## Ppip5k1 – Inositol hexakisphosphate and diphosphoinositol-pentakisphosphate kinase 1, Rattus norvegicus [P0C644]

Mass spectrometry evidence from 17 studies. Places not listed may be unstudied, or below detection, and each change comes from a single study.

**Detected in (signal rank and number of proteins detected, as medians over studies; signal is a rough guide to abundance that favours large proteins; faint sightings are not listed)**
NR8383 cells; #770 of 1200 (1 study)
lateral septum; #1600 of 3800 (1 study)
testis; #1700 of 2900 (2 studies, 1600 to 1800)
frontal cortex; #2500 of 5800 (2 studies, 1800 to 3100)
hippocampus; #3400 of 8000 (3 studies, 3100 to 4100)
brain; #3100 of 5800 (2 studies, 2100 to 4100)
medial prefrontal cortex; #2800 of 4500 (1 study)
nucleus accumbens; #3100 of 4600 (1 study)
INS-1E cells; #4800 of 10000 (1 study)
cardiomyocytes; #3700 of 5500 (1 study)
cultured neuronal cells; #4000 of 6300 (1 study)
neurointermediate lobe of pituitary; #4500 of 7300 (2 studies, 4400 to 4600)

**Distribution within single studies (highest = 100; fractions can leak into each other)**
fractions of INS-1E cells: cytoplasm 100, whole 34, nucleus 4, membranes 3

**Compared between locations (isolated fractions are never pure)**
Rattus norvegicus INS-1E cells; cytoplasm vs total lysate: 2.3-fold higher (n=3)
Rattus norvegicus INS-1E cells; membrane fraction vs total lysate: 9.8-fold lower (n=3)
Rattus norvegicus INS-1E cells; nucleus vs total lysate: 6.8-fold lower (n=3)